Title: LOC_Os12g14070 – 70 kDa heat shock protein, Oryza sativa

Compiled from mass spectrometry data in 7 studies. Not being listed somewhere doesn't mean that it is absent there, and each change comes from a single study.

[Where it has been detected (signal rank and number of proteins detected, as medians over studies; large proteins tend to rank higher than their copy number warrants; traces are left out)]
- leaf — #230 of 2900 (5 studies, 35 to 390)
- shoot (Oryza sativa with Rhizoctonia solani) — #290 of 4300 (1 study)
- shoot — #310 of 4300 (1 study)
- anther — #390 of 1700 (1 study)
- leaf (Oryza sativa with Magnaporthe oryzae) — #560 of 2300 (1 study)

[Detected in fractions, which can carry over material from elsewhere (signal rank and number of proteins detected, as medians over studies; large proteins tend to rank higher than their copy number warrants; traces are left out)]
- shoot, extracellular vesicles (Oryza sativa with Rhizoctonia solani) — #800 of 3300 (1 study)
- shoot, extracellular vesicles — #870 of 3900 (1 study)